Mus musculus Beta-1,4-galactosyltransferase 6 (B4galt6)

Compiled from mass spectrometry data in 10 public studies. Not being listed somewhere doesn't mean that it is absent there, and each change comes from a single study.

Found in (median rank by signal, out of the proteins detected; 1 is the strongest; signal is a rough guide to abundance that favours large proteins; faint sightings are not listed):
gonadal white adipocytes; #3500 of 7600 (1 study)
NIH-3T3 cells; #3500 of 6800 (1 study)
MIN6 cells; #4300 of 8300 (1 study)
pelvis; #4100 of 6100 (1 study)
embryonic stem cells; #4600 of 7300 (2 studies, 3700 to 5500)

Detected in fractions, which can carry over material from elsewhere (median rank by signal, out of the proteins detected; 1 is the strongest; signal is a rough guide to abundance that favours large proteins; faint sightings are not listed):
8661 pancreatic cancer cells, culture medium; #510 of 2600 (1 study)

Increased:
wild-type C. rodentium-attached cells (6 dpi) vs uninfected [EpCAM+ colonic epithelial cells sorted from distal colon of C57BL/6 mice]: 2.9x (n=3)
CRM12 C. rodentium-attached cells (6 dpi) vs uninfected [EpCAM+ colonic epithelial cells sorted from distal colon of C57BL/6 mice]: 3.1x (n=3)
C. rodentium-attached vs non-attached cells, CRM12 infection at 6 dpi [EpCAM+ colonic epithelial cells sorted from distal colon of C57BL/6 mice]: 1.3x (n=3)
Dmxl1 and Dmxl2 double knockout vs control sgRNA [conditioned Opti-MEM medium (secretome) of doxycycline-induced Cas9 mouse embryonic fibroblasts]: quantified only in Dmxl1/2 DKO (n=5)

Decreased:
trametinib plus nintedanib (3 days) vs untreated [secreted proteins in concentrated culture supernatant of mouse 9091 pancreatic cancer cells]: 9.2x (n=3)
trametinib plus nintedanib (7 days) vs untreated [secreted proteins in concentrated culture supernatant of mouse 9091 pancreatic cancer cells]: 13x (n=3)
LPS plus dexamethasone vs LPS alone (24 h) [bone marrow-derived macrophages differentiated in vitro with M-CSF from C57BL/6J mice]: 2.1x (n=4)
72 h of epiblast-like cell induction vs untreated [mouse embryonic stem cells (E14TG2a) differentiated towards epiblast-like cells]: 2.9x (n=4)